**Mxd1, Max dimerization protein 1 in Mus musculus [P50538]**

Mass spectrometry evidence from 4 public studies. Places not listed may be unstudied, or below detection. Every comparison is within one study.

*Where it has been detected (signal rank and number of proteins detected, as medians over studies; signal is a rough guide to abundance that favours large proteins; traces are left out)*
• astrocytes: #3800 of 6200 (1 study)
• intestinal epithelial cells: #4900 of 7300 (1 study)

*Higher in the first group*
• Hpb infection (day 14) vs naive, in control mice [duodenum of adult MCPT5WT x ST2f/f littermate control mice]: quantified only in Control infected (n=4)

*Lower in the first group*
• Compound 27 Elovl1 inhibitor (7 days) vs vehicle [membrane fraction of bone marrow cells from INR leukemic mice co-cultured with bone marrow endothelial cells]: quantified only in 7 d vehicle (n=3)